uaf-2 (U2AF splicing factor) in Caenorhabditis elegans [Q9U2U0]

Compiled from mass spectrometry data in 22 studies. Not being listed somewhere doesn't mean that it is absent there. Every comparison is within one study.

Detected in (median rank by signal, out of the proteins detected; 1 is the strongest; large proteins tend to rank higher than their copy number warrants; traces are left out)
- gonad [no. 920 of 2500 (1 study)]
- whole animal [no. 1300 of 5000 (3 studies, 1200 to 1900)]
- embryo [no. 890 of 1900 (1 study)]
- dauer larva [no. 1200 of 3100 (1 study)]
- young adult [no. 1700 of 5200 (2 studies, 1500 to 1800)]
- whole organism [no. 1500 of 4100 (6 studies, 940 to 1700)]
- whole body [no. 1700 of 5100 (5 studies, 1200 to 3400)]
- larva [no. 1500 of 3300 (1 study)]

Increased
- single whole adult Caenorhabditis elegans worms | adult day 10 vs adult day 1 | 1.6× (n=10)
- insoluble protein aggregates from Caenorhabditis elegans | day 6 vs day 0, wild type | 2× (n=3)
- insoluble fraction of lysate from non-synchronized hsp-17 deletion Caenorhabditis elegans heated at 37 °C | added Hsp16.2 vs no added chaperone | 2.4× (n=4)
- whole day 5 adult Caenorhabditis elegans worms | rpn-6 RNAi vs empty vector RNAi | quantified only in rpn-6 RNAi (n=3)

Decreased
- soluble fraction of lysate from non-synchronized hsp-17 deletion Caenorhabditis elegans heated at 37 °C | added Hsp17 vs no added chaperone | 1.5× (n=4)

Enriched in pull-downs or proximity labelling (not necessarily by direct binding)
- oligo(dT) pull-downs from young adult vhl-1(ok161) mutant Caenorhabditis elegans worms | UV-crosslinked vs non-crosslinked oligo(dT) capture, vhl-1(ok161) mutant | 12× (n=2)

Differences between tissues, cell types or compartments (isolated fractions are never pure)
- Caenorhabditis elegans | gonad vs intestine, single-worm tissue | 4.5× higher (n=6)
- Caenorhabditis elegans | gonad vs intestine, tissue pooled from five worms | 3× higher (n=4)